SM 24:1;O3

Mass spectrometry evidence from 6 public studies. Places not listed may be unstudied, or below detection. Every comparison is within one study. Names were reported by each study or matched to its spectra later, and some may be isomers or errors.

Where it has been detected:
  blood serum (Homo sapiens)  1 study
  blood plasma (Homo sapiens)  1 study
  liver (Mus musculus)  1 study
  blood plasma (Rattus norvegicus)  1 study
  blood serum (Rattus norvegicus)  1 study
  liver (Rattus norvegicus)  1 study

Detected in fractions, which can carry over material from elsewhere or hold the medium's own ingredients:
  endometrial mesenchymal stem cells, culture medium (Homo sapiens)  1 study

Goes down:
  blood plasma of male Wistar rats; Roux-en-Y gastric bypass vs diet-induced obesity without surgery: 2.5× (n=4)